## ADD2, Adducin 2, Macaca fascicularis

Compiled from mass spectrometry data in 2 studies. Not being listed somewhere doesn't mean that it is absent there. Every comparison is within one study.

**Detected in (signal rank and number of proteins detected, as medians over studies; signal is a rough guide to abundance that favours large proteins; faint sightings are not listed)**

  cerebral cortex: no. 250 of 5300 (1 study)
  spinal cord: no. 450 of 5200 (1 study)

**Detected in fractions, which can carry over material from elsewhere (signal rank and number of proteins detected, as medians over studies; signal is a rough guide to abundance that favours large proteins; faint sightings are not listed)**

  cerebral cortex, synaptosomes: no. 370 of 7900 (1 study)